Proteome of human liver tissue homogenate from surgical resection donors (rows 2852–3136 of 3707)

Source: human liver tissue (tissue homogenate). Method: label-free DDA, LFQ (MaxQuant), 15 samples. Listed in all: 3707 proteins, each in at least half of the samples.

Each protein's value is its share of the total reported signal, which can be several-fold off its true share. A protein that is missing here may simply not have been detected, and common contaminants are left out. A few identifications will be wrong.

| Rank | Gene | Accession | Name | Amount (ppm) | Seen in |
| --- | --- | --- | --- | --- | --- |
| 2852 | MRPL23 | Q16540 | Large ribosomal subunit protein uL23m | 8.9 | 15/15 |
| 2853 | CLIC2 | O15247 | Chloride intracellular channel protein 2 | 8.9 | 15/15 |
| 2854 | HDAC1 | Q13547 | Histone deacetylase 1 | 8.9 | 14/15 |
| 2855 | VPS45 | Q9NRW7 | Vacuolar protein sorting-associated protein 45 | 8.9 | 15/15 |
| 2856 | ASPN | Q9BXN1 | Asporin | 8.8 | 14/15 |
| 2857 | PRPF6 | O94906 | Pre-mRNA-processing factor 6 | 8.8 | 14/15 |
| 2858 | EIF2B3 | Q9NR50 | Translation initiation factor eIF2B subunit gamma | 8.8 | 15/15 |
| 2859 | STXBP3 | O00186 | Syntaxin-binding protein 3 | 8.8 | 15/15 |
| 2860 | MAPRE1 | Q15691 | Microtubule-associated protein RP/EB family member 1 | 8.8 | 15/15 |
| 2861 | FAAH | O00519 | Fatty-acid amide hydrolase 1 | 8.8 | 14/15 |
| 2862 | FKBP15 | Q5T1M5 | FK506-binding protein 15 | 8.8 | 15/15 |
| 2863 | E9PAM4 | E9PAM4 | Phosphatidylinositol 4-kinase type 2 | 8.8 | 15/15 |
| 2864 | TATDN1 | Q6P1N9 | Deoxyribonuclease TATDN1 | 8.8 | 14/15 |
| 2865 | EIF2A | Q9BY44 | Eukaryotic translation initiation factor 2A | 8.8 | 15/15 |
| 2866 | ARFGAP2 | Q8N6H7 | ADP-ribosylation factor GTPase-activating protein 2 | 8.8 | 14/15 |
| 2867 | SNX18 | Q96RF0 | Sorting nexin-18 | 8.8 | 15/15 |
| 2868 | ALPL | P05186 | Alkaline phosphatase, tissue-nonspecific isozyme | 8.8 | 15/15 |
| 2869 | HMGB3 | O15347 | High mobility group protein B3 | 8.7 | 15/15 |
| 2870 | WDR44 | Q5JSH3 | WD repeat-containing protein 44 | 8.7 | 14/15 |
| 2871 | VPS36 | Q86VN1 | Vacuolar protein-sorting-associated protein 36 | 8.7 | 15/15 |
| 2872 | RRAS | P10301 | Ras-related protein R-Ras | 8.7 | 15/15 |
| 2873 | TOMM5 | Q8N4H5 | Mitochondrial import receptor subunit TOM5 homolog | 8.7 | 15/15 |
| 2874 | YIF1A | O95070 | Protein YIF1A | 8.7 | 15/15 |
| 2875 | NUBPL | Q8TB37 | Iron-sulfur cluster transfer protein NUBPL | 8.7 | 13/15 |
| 2876 | MAN1A1 | P33908 | Mannosyl-oligosaccharide 1,2-alpha-mannosidase IA | 8.7 | 15/15 |
| 2877 | EPB41L5 | Q9HCM4 | Band 4.1-like protein 5 | 8.7 | 15/15 |
| 2878 | LSM3 | P62310 | U6 snRNA-associated Sm-like protein LSm3 | 8.7 | 15/15 |
| 2879 | CIAO2A | Q9H5X1 | Cytosolic iron-sulfur assembly component 2A | 8.7 | 12/15 |
| 2880 | MOCS2 | O96007 | Molybdopterin synthase catalytic subunit | 8.7 | 15/15 |
| 2881 | IFIT3 | O14879 | Interferon-induced protein with tetratricopeptide repeats 3 | 8.7 | 15/15 |
| 2882 | HSPBP1 | Q9NZL4 | Hsp70-binding protein 1 | 8.7 | 15/15 |
| 2883 | ATP6V1F | Q16864 | V-type proton ATPase subunit F | 8.7 | 15/15 |
| 2884 | GCA | P28676 | Grancalcin | 8.7 | 15/15 |
| 2885 | LARP4 | Q71RC2 | La-related protein 4 | 8.7 | 11/15 |
| 2886 | PLXNB1 | O43157 | Plexin-B1 | 8.7 | 15/15 |
| 2887 | ADPGK | Q9BRR6 | ADP-dependent glucokinase | 8.7 | 15/15 |
| 2888 | SUGCT | Q9HAC7 | Succinyl-CoA:glutarate CoA-transferase | 8.7 | 15/15 |
| 2889 | FBXO22 | Q8NEZ5 | F-box only protein 22 | 8.6 | 15/15 |
| 2890 | PTPRC | P08575 | Receptor-type tyrosine-protein phosphatase C | 8.6 | 15/15 |
| 2891 | HMGA1 | P17096 | High mobility group protein HMG-I/HMG-Y | 8.6 | 15/15 |
| 2892 | MAP7 | Q14244 | Ensconsin | 8.6 | 15/15 |
| 2893 | ABCD4 | O14678 | Lysosomal cobalamin transporter ABCD4 | 8.6 | 15/15 |
| 2894 | EDEM3 | Q9BZQ6 | ER degradation-enhancing alpha-mannosidase-like protein 3 | 8.6 | 10/15 |
| 2895 | MRPS2 | Q9Y399 | Small ribosomal subunit protein uS2m | 8.6 | 14/15 |
| 2896 | RMND1 | Q9NWS8 | Required for meiotic nuclear division protein 1 homolog | 8.6 | 15/15 |
| 2897 | OGT | O15294 | UDP-N-acetylglucosamine--peptide N-acetylglucosaminyltransferase 110 kDa subunit | 8.6 | 14/15 |
| 2898 | RDH5 | Q92781 | Retinol dehydrogenase 5 | 8.6 | 15/15 |
| 2899 | ADD3 | Q9UEY8 | Gamma-adducin | 8.6 | 15/15 |
| 2900 | PIN4 | Q9Y237 | Peptidyl-prolyl cis-trans isomerase NIMA-interacting 4 | 8.5 | 15/15 |
| 2901 | COMTD1 | Q86VU5 | Catechol O-methyltransferase domain-containing protein 1 | 8.5 | 13/15 |
| 2902 | RHOB | P62745 | Rho-related GTP-binding protein RhoB | 8.5 | 15/15 |
| 2903 | LARS2 | Q15031 | Leucine--tRNA ligase, mitochondrial | 8.5 | 15/15 |
| 2904 | ANKRD13A | Q8IZ07 | Ankyrin repeat domain-containing protein 13A | 8.5 | 14/15 |
| 2905 | ACSL4 | O60488 | Long-chain-fatty-acid--CoA ligase 4 | 8.5 | 15/15 |
| 2906 | ATXN2 | Q99700 | Ataxin-2 | 8.5 | 11/15 |
| 2907 | PDCD4 | Q53EL6 | Programmed cell death protein 4 | 8.5 | 15/15 |
| 2908 | OAS3 | Q9Y6K5 | 2'-5'-oligoadenylate synthase 3 | 8.5 | 15/15 |
| 2909 | C1RL | Q9NZP8 | Complement C1r subcomponent-like protein | 8.5 | 15/15 |
| 2910 | ACTR10 | Q9NZ32 | Actin-related protein 10 | 8.5 | 15/15 |
| 2911 | SKIC8 | Q9GZS3 | Superkiller complex protein 8 | 8.4 | 15/15 |
| 2912 | CCDC25 | Q86WR0 | Coiled-coil domain-containing protein 25 | 8.4 | 13/15 |
| 2913 | LSM4 | Q9Y4Z0 | U6 snRNA-associated Sm-like protein LSm4 | 8.4 | 15/15 |
| 2914 | HSCB | Q8IWL3 | Iron-sulfur cluster co-chaperone protein HscB | 8.4 | 15/15 |
| 2915 | CD9 | P21926 | CD9 antigen | 8.4 | 14/15 |
| 2916 | MTREX | P42285 | Exosome RNA helicase MTR4 | 8.4 | 15/15 |
| 2917 | CNPY3 | Q9BT09 | Protein canopy homolog 3 | 8.4 | 15/15 |
| 2918 | NAA10 | P41227 | N-alpha-acetyltransferase 10 | 8.4 | 15/15 |
| 2919 | ESRP2 | Q9H6T0 | Epithelial splicing regulatory protein 2 | 8.4 | 15/15 |
| 2920 | PLCG2 | P16885 | 1-phosphatidylinositol 4,5-bisphosphate phosphodiesterase gamma-2 | 8.4 | 14/15 |
| 2921 | PGPEP1 | Q9NXJ5 | Pyroglutamyl-peptidase 1 | 8.3 | 15/15 |
| 2922 | PIP4K2B | P78356 | Phosphatidylinositol 5-phosphate 4-kinase type-2 beta | 8.3 | 15/15 |
| 2923 | OCLN | Q16625 | Occludin | 8.3 | 15/15 |
| 2924 | FAM3C | Q92520 | Protein FAM3C | 8.3 | 14/15 |
| 2925 | RAP1GDS1 | P52306 | Rap1 GTPase-GDP dissociation stimulator 1 | 8.3 | 15/15 |
| 2926 | DHX29 | Q7Z478 | ATP-dependent RNA helicase DHX29 | 8.3 | 15/15 |
| 2927 | TMEM245 | Q9H330 | Transmembrane protein 245 | 8.2 | 15/15 |
| 2928 | ATXN10 | Q9UBB4 | Ataxin-10 | 8.2 | 15/15 |
| 2929 | NOS3 | P29474 | Nitric oxide synthase 3 | 8.2 | 15/15 |
| 2930 | SEPTIN10 | Q9P0V9 | Septin-10 | 8.2 | 15/15 |
| 2931 | RALGAPB | Q86X10 | Ral GTPase-activating protein subunit beta | 8.2 | 15/15 |
| 2932 | DDX23 | Q9BUQ8 | Probable ATP-dependent RNA helicase DDX23 | 8.2 | 15/15 |
| 2933 | CA14 | Q9ULX7 | Carbonic anhydrase 14 | 8.2 | 15/15 |
| 2934 | TRIOBP | Q9H2D6 | TRIO and F-actin-binding protein | 8.1 | 11/15 |
| 2935 | KPNA4 | O00629 | Importin subunit alpha-3 | 8.1 | 15/15 |
| 2936 | LGALS9 | O00182 | Galectin-9 | 8.1 | 15/15 |
| 2937 | SNRNP40 | Q96DI7 | U5 small nuclear ribonucleoprotein 40 kDa protein | 8.1 | 15/15 |
| 2938 | AAMDC | Q9H7C9 | Mth938 domain-containing protein | 8.1 | 13/15 |
| 2939 | RIC8A | Q9NPQ8 | Chaperone Ric-8A | 8.1 | 15/15 |
| 2940 | DSG2 | Q14126 | Desmoglein-2 | 8.1 | 15/15 |
| 2941 | TBC1D8B | Q0IIM8 | TBC1 domain family member 8B | 8.1 | 14/15 |
| 2942 | SRSF9 | Q13242 | Serine/arginine-rich splicing factor 9 | 8.1 | 15/15 |
| 2943 | AKT2 | P31751 | RAC-beta serine/threonine-protein kinase | 8 | 15/15 |
| 2944 | SLC30A7 | Q8NEW0 | Zinc transporter 7 | 8 | 14/15 |
| 2945 | MRPL58 | Q14197 | Large ribosomal subunit protein mL62 | 8 | 12/15 |
| 2946 | ZFR | Q96KR1 | Zinc finger RNA-binding protein | 8 | 15/15 |
| 2947 | HABP2 | Q14520 | Factor VII-activating protease | 8 | 13/15 |
| 2948 | SOWAHC | Q53LP3 | Ankyrin repeat domain-containing protein SOWAHC | 8 | 14/15 |
| 2949 | GAPVD1 | Q14C86 | GTPase-activating protein and VPS9 domain-containing protein 1 | 8 | 15/15 |
| 2950 | RPA2 | P15927 | Replication protein A 32 kDa subunit | 8 | 14/15 |
| 2951 | PPM1B | O75688 | Protein phosphatase 1B | 8 | 14/15 |
| 2952 | PEX11A | O75192 | Peroxisomal membrane protein 11A | 8 | 11/15 |
| 2953 | ERGIC3 | Q9Y282 | Endoplasmic reticulum-Golgi intermediate compartment protein 3 | 8 | 15/15 |
| 2954 | CARM1 | Q86X55 | Histone-arginine methyltransferase CARM1 | 8 | 14/15 |
| 2955 | NTPCR | Q9BSD7 | Cancer-related nucleoside-triphosphatase | 8 | 15/15 |
| 2956 | DYNC1LI2 | O43237 | Cytoplasmic dynein 1 light intermediate chain 2 | 8 | 15/15 |
| 2957 | WDR81 | Q562E7 | WD repeat-containing protein 81 | 8 | 15/15 |
| 2958 | ADAM10 | O14672 | Disintegrin and metalloproteinase domain-containing protein 10 | 7.9 | 15/15 |
| 2959 | H1-3 | P16402 | Histone H1.3 | 7.9 | 13/15 |
| 2960 | CRYAB | P02511 | Alpha-crystallin B chain | 7.9 | 15/15 |
| 2961 | CD74 | P04233 | HLA class II histocompatibility antigen gamma chain | 7.9 | 14/15 |
| 2962 | FYCO1 | Q9BQS8 | FYVE and coiled-coil domain-containing protein 1 | 7.9 | 15/15 |
| 2963 | ECM1 | Q16610 | Extracellular matrix protein 1 | 7.9 | 15/15 |
| 2964 | SLC27A4 | Q6P1M0 | Long-chain fatty acid transport protein 4 | 7.9 | 13/15 |
| 2965 | TAPBPL | Q9BX59 | Tapasin-related protein | 7.9 | 15/15 |
| 2966 | MOB1A/MOB1B | Q9H8S9 | MOB kinase activator 1A | 7.9 | 15/15 |
| 2967 | AGFG1 | P52594 | Arf-GAP domain and FG repeat-containing protein 1 | 7.9 | 15/15 |
| 2968 | PF4/PF4V1 | P02776 | Platelet factor 4 | 7.9 | 11/15 |
| 2969 | TSG101 | Q99816 | Tumor susceptibility gene 101 protein | 7.9 | 15/15 |
| 2970 | HOOK1 | Q9UJC3 | Protein Hook homolog 1 | 7.9 | 13/15 |
| 2971 | CEPT1 | Q9Y6K0 | Choline/ethanolaminephosphotransferase 1 | 7.8 | 15/15 |
| 2972 | FIBP | O43427 | Acidic fibroblast growth factor intracellular-binding protein | 7.8 | 14/15 |
| 2973 | NUP85 | Q9BW27 | Nuclear pore complex protein Nup85 | 7.8 | 15/15 |
| 2974 | OXLD1 | Q5BKU9 | Oxidoreductase-like domain-containing protein 1 | 7.8 | 15/15 |
| 2975 | TRIM21 | P19474 | E3 ubiquitin-protein ligase TRIM21 | 7.8 | 15/15 |
| 2976 | SLC29A1 | Q99808 | Equilibrative nucleoside transporter 1 | 7.8 | 15/15 |
| 2977 | CES3 | Q6UWW8 | Carboxylesterase 3 | 7.8 | 14/15 |
| 2978 | PIP4K2A | P48426 | Phosphatidylinositol 5-phosphate 4-kinase type-2 alpha | 7.8 | 15/15 |
| 2979 | KRAS | P01116 | GTPase KRas | 7.8 | 14/15 |
| 2980 | SH3GLB1 | Q9Y371 | Endophilin-B1 | 7.8 | 15/15 |
| 2981 | MOCOS | Q96EN8 | Molybdenum cofactor sulfurase | 7.8 | 15/15 |
| 2982 | SRRM1 | Q8IYB3 | Serine/arginine repetitive matrix protein 1 | 7.8 | 15/15 |
| 2983 | OXR1 | Q8N573 | Oxidation resistance protein 1 | 7.7 | 15/15 |
| 2984 | PHF5A | Q7RTV0 | PHD finger-like domain-containing protein 5A | 7.7 | 15/15 |
| 2985 | DPM3 | Q9P2X0 | Dolichol-phosphate mannosyltransferase subunit 3 | 7.7 | 9/15 |
| 2986 | NCBP1 | Q09161 | Nuclear cap-binding protein subunit 1 | 7.7 | 15/15 |
| 2987 | EML3 | Q32P44 | Echinoderm microtubule-associated protein-like 3 | 7.7 | 15/15 |
| 2988 | UBL5 | Q9BZL1 | Ubiquitin-like protein 5 | 7.7 | 13/15 |
| 2989 | RUFY1 | Q96T51 | RUN and FYVE domain-containing protein 1 | 7.7 | 14/15 |
| 2990 | TAP2 | Q03519 | Antigen peptide transporter 2 | 7.6 | 14/15 |
| 2991 | MIOS | Q9NXC5 | GATOR2 complex protein MIOS | 7.6 | 15/15 |
| 2992 | CUTC | Q9NTM9 | Copper homeostasis protein cutC homolog | 7.6 | 15/15 |
| 2993 | APOM | O95445 | Apolipoprotein M | 7.6 | 14/15 |
| 2994 | HCCS | P53701 | Holocytochrome c-type synthase | 7.6 | 15/15 |
| 2995 | MRPS14 | O60783 | Small ribosomal subunit protein uS14m | 7.6 | 15/15 |
| 2996 | ARHGEF12 | Q9NZN5 | Rho guanine nucleotide exchange factor 12 | 7.6 | 15/15 |
| 2997 | PSPC1 | Q8WXF1 | Paraspeckle component 1 | 7.5 | 15/15 |
| 2998 | MRPL49 | Q13405 | Large ribosomal subunit protein mL49 | 7.5 | 14/15 |
| 2999 | NDUFAB1 | O14561 | Acyl carrier protein, mitochondrial | 7.5 | 13/15 |
| 3000 | SLC25A24 | Q6NUK1 | Mitochondrial adenyl nucleotide antiporter SLC25A24 | 7.5 | 15/15 |
| 3001 | NPL | Q9BXD5 | N-acetylneuraminate lyase | 7.5 | 15/15 |
| 3002 | HCFC1 | P51610 | Host cell factor 1 | 7.5 | 15/15 |
| 3003 | MRPL4 | Q9BYD3 | Large ribosomal subunit protein uL4m | 7.5 | 15/15 |
| 3004 | BCHE | P06276 | Cholinesterase | 7.5 | 15/15 |
| 3005 | DTYMK | P23919 | Thymidylate kinase | 7.4 | 15/15 |
| 3006 | DOCK7 | Q96N67 | Dedicator of cytokinesis protein 7 | 7.4 | 14/15 |
| 3007 | PPP6R3 | Q5H9R7 | Serine/threonine-protein phosphatase 6 regulatory subunit 3 | 7.4 | 15/15 |
| 3008 | FAM98B | Q52LJ0 | Protein FAM98B | 7.4 | 15/15 |
| 3009 | EPDR1 | Q9UM22 | Mammalian ependymin-related protein 1 | 7.4 | 15/15 |
| 3010 | TCEA3 | O75764 | Transcription elongation factor A protein 3 | 7.4 | 15/15 |
| 3011 | RNF185 | Q96GF1 | E3 ubiquitin-protein ligase RNF185 | 7.4 | 12/15 |
| 3012 | YIPF5 | Q969M3 | Protein YIPF5 | 7.4 | 14/15 |
| 3013 | OXA1L | Q15070 | Mitochondrial inner membrane protein OXA1L | 7.4 | 13/15 |
| 3014 | PPP2R1B | P30154 | Serine/threonine-protein phosphatase 2A 65 kDa regulatory subunit A beta isoform | 7.3 | 13/15 |
| 3015 | HINT3 | Q9NQE9 | Adenosine 5'-monophosphoramidase HINT3 | 7.3 | 14/15 |
| 3016 | MRPS16 | Q9Y3D3 | Small ribosomal subunit protein bS16m | 7.3 | 15/15 |
| 3017 | SF3B5 | Q9BWJ5 | Splicing factor 3B subunit 5 | 7.3 | 14/15 |
| 3018 | PPME1 | Q9Y570 | Protein phosphatase methylesterase 1 | 7.3 | 15/15 |
| 3019 | EIF2AK2 | P19525 | Interferon-induced, double-stranded RNA-activated protein kinase | 7.3 | 15/15 |
| 3020 | LYN | P07948 | Tyrosine-protein kinase Lyn | 7.3 | 15/15 |
| 3021 | STK24 | Q9Y6E0 | Serine/threonine-protein kinase 24 | 7.3 | 15/15 |
| 3022 | RHOT1 | Q8IXI2 | Mitochondrial Rho GTPase 1 | 7.3 | 15/15 |
| 3023 | PFN2 | P35080 | Profilin-2 | 7.3 | 15/15 |
| 3024 | MRPL37 | Q9BZE1 | Large ribosomal subunit protein mL37 | 7.2 | 15/15 |
| 3025 | PXDN | Q92626 | Peroxidasin homolog | 7.2 | 15/15 |
| 3026 | DPY30 | Q9C005 | Protein dpy-30 homolog | 7.2 | 15/15 |
| 3027 | SNAP23 | O00161 | Synaptosomal-associated protein 23 | 7.2 | 15/15 |
| 3028 | RDH13 | Q8NBN7 | Retinol dehydrogenase 13 | 7.2 | 15/15 |
| 3029 | METAP1 | P53582 | Methionine aminopeptidase 1 | 7.2 | 12/15 |
| 3030 | BRI3BP | Q8WY22 | BRI3-binding protein | 7.2 | 15/15 |
| 3031 | ATG3 | Q9NT62 | Ubiquitin-like-conjugating enzyme ATG3 | 7.2 | 15/15 |
| 3032 | SRM | P19623 | Spermidine synthase | 7.2 | 15/15 |
| 3033 | CA3 | P07451 | Carbonic anhydrase 3 | 7.1 | 15/15 |
| 3034 | NUP62 | P37198 | Nuclear pore glycoprotein p62 | 7.1 | 15/15 |
| 3035 | IGSF8 | Q969P0 | Immunoglobulin superfamily member 8 | 7.1 | 14/15 |
| 3036 | VAMP8 | Q9BV40 | Vesicle-associated membrane protein 8 | 7.1 | 15/15 |
| 3037 | ZNF207 | O43670 | BUB3-interacting and GLEBS motif-containing protein ZNF207 | 7.1 | 11/15 |
| 3038 | NOP2 | P46087 | 28S rRNA (cytosine(4447)-C(5))-methyltransferase | 7.1 | 14/15 |
| 3039 | SNAPIN | O95295 | SNARE-associated protein Snapin | 7.1 | 15/15 |
| 3040 | SRP19 | P09132 | Signal recognition particle 19 kDa protein | 7.1 | 15/15 |
| 3041 | RNF40 | O75150 | E3 ubiquitin-protein ligase BRE1B | 7.1 | 10/15 |
| 3042 | MXRA7 | P84157 | Matrix-remodeling-associated protein 7 | 7.1 | 15/15 |
| 3043 | XPNPEP2 | O43895 | Xaa-Pro aminopeptidase 2 | 7.1 | 12/15 |
| 3044 | RNASET2 | O00584 | Ribonuclease T2 | 7 | 15/15 |
| 3045 | TM9SF4 | Q92544 | Transmembrane 9 superfamily member 4 | 7 | 13/15 |
| 3046 | CHMP6 | Q96FZ7 | Charged multivesicular body protein 6 | 7 | 14/15 |
| 3047 | TOM1L1 | O75674 | TOM1-like protein 1 | 7 | 13/15 |
| 3048 | RRAGC/RRAGD | Q9HB90 | Ras-related GTP-binding protein C | 7 | 15/15 |
| 3049 | CHMP1B | Q7LBR1 | Charged multivesicular body protein 1b | 7 | 15/15 |
| 3050 | ALG1 | Q9BT22 | Chitobiosyldiphosphodolichol beta-mannosyltransferase | 7 | 15/15 |
| 3051 | INSR | P06213 | Insulin receptor | 7 | 14/15 |
| 3052 | F5 | P12259 | Coagulation factor V | 7 | 14/15 |
| 3053 | FCGR3A/FCGR3B | P08637 | Low affinity immunoglobulin gamma Fc region receptor III-A | 7 | 15/15 |
| 3054 | SRSF4 | Q08170 | Serine/arginine-rich splicing factor 4 | 7 | 15/15 |
| 3055 | DYNLRB1 | Q9NP97 | Dynein light chain roadblock-type 1 | 7 | 15/15 |
| 3056 | IQSEC1 | Q6DN90 | IQ motif and SEC7 domain-containing protein 1 | 6.9 | 14/15 |
| 3057 | FBLL1 | A6NHQ2 | RNA 2'-O-methyltransferase FBLL1 | 6.9 | 9/15 |
| 3058 | PGGT1B | P53609 | Geranylgeranyl transferase type-1 subunit beta | 6.9 | 13/15 |
| 3059 | C7 | P10643 | Complement component C7 | 6.9 | 15/15 |
| 3060 | BOLA2 | Q9H3K6 | BolA-like protein 2 | 6.9 | 13/15 |
| 3061 | TCIRG1 | Q13488 | V-type proton ATPase 116 kDa subunit a 3 | 6.9 | 15/15 |
| 3062 | NUMB | P49757 | Protein numb homolog | 6.9 | 14/15 |
| 3063 | CSNK1A1 | P48729 | Casein kinase I isoform alpha | 6.9 | 15/15 |
| 3064 | DHODH | Q02127 | Dihydroorotate dehydrogenase (quinone), mitochondrial | 6.9 | 15/15 |
| 3065 | RBM25 | P49756 | RNA-binding protein 25 | 6.9 | 15/15 |
| 3066 | RAP2B | P61225 | Ras-related protein Rap-2b | 6.8 | 15/15 |
| 3067 | CELF1 | Q92879 | CUGBP Elav-like family member 1 | 6.8 | 12/15 |
| 3068 | NDUFAF4 | Q9P032 | NADH dehydrogenase [ubiquinone] 1 alpha subcomplex assembly factor 4 | 6.8 | 15/15 |
| 3069 | CA5A | P35218 | Carbonic anhydrase 5A, mitochondrial | 6.8 | 15/15 |
| 3070 | ARGLU1 | Q9NWB6 | Arginine and glutamate-rich protein 1 | 6.8 | 10/15 |
| 3071 | G6PC1 | P35575 | Glucose-6-phosphatase catalytic subunit 1 | 6.8 | 11/15 |
| 3072 | ERMP1 | Q7Z2K6 | Endoplasmic reticulum metallopeptidase 1 | 6.8 | 13/15 |
| 3073 | ZNF326 | Q5BKZ1 | DBIRD complex subunit ZNF326 | 6.8 | 15/15 |
| 3074 | ATP13A1 | Q9HD20 | Endoplasmic reticulum transmembrane helix translocase | 6.8 | 14/15 |
| 3075 | CHTOP | Q9Y3Y2 | Chromatin target of PRMT1 protein | 6.8 | 15/15 |
| 3076 | OAS2 | P29728 | 2'-5'-oligoadenylate synthase 2 | 6.8 | 15/15 |
| 3077 | OTULIN | Q96BN8 | Ubiquitin thioesterase otulin | 6.8 | 14/15 |
| 3078 | PSME3 | P61289 | Proteasome activator complex subunit 3 | 6.8 | 15/15 |
| 3079 | DDX21 | Q9NR30 | Nucleolar RNA helicase 2 | 6.7 | 14/15 |
| 3080 | SNX17 | Q15036 | Sorting nexin-17 | 6.7 | 15/15 |
| 3081 | MICOS10 | Q5TGZ0 | MICOS complex subunit MIC10 | 6.7 | 11/15 |
| 3082 | PDCD10 | Q9BUL8 | Programmed cell death protein 10 | 6.7 | 15/15 |
| 3083 | COA4 | Q9NYJ1 | Cytochrome c oxidase assembly factor 4 homolog, mitochondrial | 6.7 | 14/15 |
| 3084 | YTHDF3 | Q7Z739 | YTH domain-containing family protein 3 | 6.7 | 13/15 |
| 3085 | ENG | P17813 | Endoglin | 6.7 | 14/15 |
| 3086 | ENDOG | Q14249 | Endonuclease G, mitochondrial | 6.7 | 13/15 |
| 3087 | WASHC2C | Q9Y4E1 | WASH complex subunit 2C | 6.6 | 15/15 |
| 3088 | IGLV3-19 | P01714 | Immunoglobulin lambda variable 3-19 | 6.6 | 13/15 |
| 3089 | CRTAP | O75718 | Cartilage-associated protein | 6.6 | 8/15 |
| 3090 | ELP3 | Q9H9T3 | Elongator complex protein 3 | 6.6 | 15/15 |
| 3091 | CRELD2 | Q6UXH1 | Protein disulfide isomerase CRELD2 | 6.6 | 15/15 |
| 3092 | DCTD | P32321 | Deoxycytidylate deaminase | 6.6 | 15/15 |
| 3093 | COMMD4 | Q9H0A8 | COMM domain-containing protein 4 | 6.6 | 14/15 |
| 3094 | FABP4 | P15090 | Fatty acid-binding protein, adipocyte | 6.6 | 15/15 |
| 3095 | DRG2 | P55039 | Developmentally-regulated GTP-binding protein 2 | 6.6 | 15/15 |
| 3096 | ATP6V1D | Q9Y5K8 | V-type proton ATPase subunit D | 6.6 | 15/15 |
| 3097 | CLPTM1L | Q96KA5 | Lipid scramblase CLPTM1L | 6.6 | 15/15 |
| 3098 | TJP3 | O95049 | Tight junction protein ZO-3 | 6.6 | 15/15 |
| 3099 | KCTD21 | Q4G0X4 | BTB/POZ domain-containing protein KCTD21 | 6.6 | 15/15 |
| 3100 | CIAO3 | Q9H6Q4 | Cytosolic iron-sulfur assembly component 3 | 6.5 | 15/15 |
| 3101 | PIN1 | Q13526 | Peptidyl-prolyl cis-trans isomerase NIMA-interacting 1 | 6.5 | 15/15 |
| 3102 | MACROH2A2 | Q9P0M6 | Core histone macro-H2A.2 | 6.5 | 12/15 |
| 3103 | ETNPPL | Q8TBG4 | Ethanolamine-phosphate phospho-lyase | 6.5 | 14/15 |
| 3104 | CRADD | P78560 | Death domain-containing protein CRADD | 6.5 | 15/15 |
| 3105 | OMA1 | Q96E52 | Metalloendopeptidase OMA1, mitochondrial | 6.5 | 15/15 |
| 3106 | SF3B4 | Q15427 | Splicing factor 3B subunit 4 | 6.5 | 13/15 |
| 3107 | SP100 | P23497 | Nuclear autoantigen Sp-100 | 6.5 | 15/15 |
| 3108 | APOL1 | O14791 | Apolipoprotein L1 | 6.5 | 15/15 |
| 3109 | SERPINA7 | P05543 | Thyroxine-binding globulin | 6.5 | 15/15 |
| 3110 | AHSP | Q9NZD4 | Alpha-hemoglobin-stabilizing protein | 6.5 | 14/15 |
| 3111 | SFXN3 | Q9BWM7 | Sideroflexin-3 | 6.5 | 14/15 |
| 3112 | PRPF40A | O75400 | Pre-mRNA-processing factor 40 homolog A | 6.5 | 15/15 |
| 3113 | FAM210A | Q96ND0 | Protein FAM210A | 6.5 | 15/15 |
| 3114 | PRPF31 | Q8WWY3 | U4/U6 small nuclear ribonucleoprotein Prp31 | 6.4 | 13/15 |
| 3115 | VPS13A | Q96RL7 | Intermembrane lipid transfer protein VPS13A | 6.4 | 11/15 |
| 3116 | TRAPPC5 | Q8IUR0 | Trafficking protein particle complex subunit 5 | 6.4 | 14/15 |
| 3117 | SNX4 | O95219 | Sorting nexin-4 | 6.4 | 15/15 |
| 3118 | AQP11 | Q8NBQ7 | Aquaporin-11 | 6.4 | 15/15 |
| 3119 | DDX18 | Q9NVP1 | ATP-dependent RNA helicase DDX18 | 6.4 | 15/15 |
| 3120 | RANBP3 | Q9H6Z4 | Ran-binding protein 3 | 6.4 | 15/15 |
| 3121 | MBNL1 | Q9NR56 | Muscleblind-like protein 1 | 6.4 | 11/15 |
| 3122 | MST1 | P26927 | Hepatocyte growth factor-like protein | 6.3 | 15/15 |
| 3123 | DMAC2L | Q99766 | ATP synthase subunit s, mitochondrial | 6.3 | 15/15 |
| 3124 | NUBP1 | P53384 | Cytosolic Fe-S cluster assembly factor NUBP1 | 6.3 | 14/15 |
| 3125 | DHRS11 | Q6UWP2 | Dehydrogenase/reductase SDR family member 11 | 6.3 | 15/15 |
| 3126 | ALKBH7 | Q9BT30 | Alpha-ketoglutarate-dependent dioxygenase alkB homolog 7, mitochondrial | 6.3 | 15/15 |
| 3127 | CLNS1A | P54105 | Methylosome subunit pICln | 6.3 | 13/15 |
| 3128 | STX8 | Q9UNK0 | Syntaxin-8 | 6.3 | 14/15 |
| 3129 | DNAJC5 | Q9H3Z4 | DnaJ homolog subfamily C member 5 | 6.3 | 14/15 |
| 3130 | THUMPD1 | Q9NXG2 | THUMP domain-containing protein 1 | 6.3 | 14/15 |
| 3131 | LSM12 | Q3MHD2 | Protein LSM12 | 6.3 | 14/15 |
| 3132 | ABLIM1 | O14639 | Actin-binding LIM protein 1 | 6.2 | 15/15 |
| 3133 | AGPAT1 | Q99943 | 1-acyl-sn-glycerol-3-phosphate acyltransferase alpha | 6.2 | 15/15 |
| 3134 | MRPL17 | Q9NRX2 | Large ribosomal subunit protein bL17m | 6.2 | 15/15 |
| 3135 | SLC25A16 | P16260 | Solute carrier family 25 member 16 | 6.2 | 13/15 |
| 3136 | MIEN1 | Q9BRT3 | Migration and invasion enhancer 1 | 6.2 | 13/15 |